Mus musculus Prmt8 Protein arginine N-methyltransferase 8 [Q6PAK3]

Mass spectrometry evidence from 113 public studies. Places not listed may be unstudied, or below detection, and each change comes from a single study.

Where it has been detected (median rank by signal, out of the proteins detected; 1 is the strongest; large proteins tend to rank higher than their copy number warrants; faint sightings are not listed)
* forebrain excitatory neurons — no. 1100 of 4700 (1 study)
* granulosa cells — no. 1100 of 3200 (1 study)
* mixed forebrain culture — no. 1300 of 3300 (1 study)
* cerebellum — no. 1800 of 6000 (7 studies, 980 to 3400)
* cerebral cortex — no. 2000 of 6300 (11 studies, middle half 1900 to 2100)
* thalamus — no. 2500 of 8800 (1 study)
* colon (Mus musculus with Citrobacter rodentium) — no. 1900 of 4700 (1 study)
* primary neurons — no. 2700 of 9200 (1 study)
* prefrontal cortex — no. 2200 of 5600 (4 studies, 1600 to 2500)
* reticulocytes — no. 1400 of 2000 (1 study)
* hippocampus — no. 2300 of 4900 (30 studies, middle half 2000 to 2700)
* striatum — no. 2500 of 6100 (6 studies, 1900 to 3200)
* nucleus accumbens — no. 2400 of 5400 (1 study)
* hippocampal neurons — no. 3000 of 8000 (1 study)
* brain — no. 2700 of 5800 (30 studies, middle half 2400 to 3500)
* cortex — no. 2600 of 5400 (2 studies, 1900 to 3300)
* cultured hippocampal neurons — no. 2400 of 4400 (1 study)
* cortical neurons — no. 2800 of 6000 (5 studies, 1600 to 4100)
* Th17 cells — no. 2200 of 3100 (1 study)
* hypothalamus — no. 3200 of 6600 (2 studies, 2700 to 3600)
* midbrain — no. 2800 of 5100 (1 study)
* retina — no. 3200 of 6700 (4 studies, 2300 to 3500)
* dentate gyrus granule cell layer — no. 2400 of 3700 (1 study)
* cortical GFP-negative cells — no. 2900 of 4700 (1 study)
* brainstem — no. 3100 of 5000 (2 studies, 2300 to 3900)
* liver — no. 5200 of 9600 (2 studies, 4200 to 6200)
* hippocampal graft (Homo sapiens with Mus musculus) — no. 5000 of 7600 (1 study)
* embryo head — no. 5000 of 7400 (1 study)
* dorsal root ganglion — no. 5500 of 8800 (2 studies, 4700 to 6400)

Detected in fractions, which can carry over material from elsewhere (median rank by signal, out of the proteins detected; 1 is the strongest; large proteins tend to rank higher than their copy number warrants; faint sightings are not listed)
* cerebral cortex, synaptoneurosomes — no. 900 of 8600 (1 study)
* brain, membranes — no. 1000 of 4600 (1 study)
* cortical neuron neurites, neurites — no. 1200 of 4500 (1 study)
* cortical neuron soma, soma — no. 1700 of 5800 (1 study)
* striatum, synaptosomes — no. 2000 of 7800 (1 study)
* hippocampus, synaptosomes — no. 2200 of 8100 (1 study)
* cerebral cortex, synaptosomes — no. 2400 of 8100 (1 study)

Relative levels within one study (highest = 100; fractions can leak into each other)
* brain 100, liver 18, kidney 13
* frontal cortex 100, hippocampus 92, cerebellum 74, septum 73, down to tectum 37

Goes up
* 4 weeks vs 1 week of age [brain of C57BL/6J mice]: 1.7-fold (n=9)

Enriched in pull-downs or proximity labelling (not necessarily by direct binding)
* astrocyte TurboID endfoot pull-down vs tdTomato control pull-down, both LPS-injected [streptavidin pull-downs of biotinylated proteins from isolated cortical blood vessels of adult mice with astrocyte-specific AAV expression]: quantified only in TurboID LPS (n=3)
* Advillin-Cre TurboID vs Cre-negative control, both given biotin water [streptavidin pull-downs from L3-L5 dorsal root ganglia of adult mice fed biotin water]: quantified only in TurboID neurons (n=8)

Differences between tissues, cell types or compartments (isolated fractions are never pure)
* kidney vs brain [Mus musculus]: 7.6-fold lower (n=2)
* liver vs brain [Mus musculus]: 5.5-fold lower (n=2)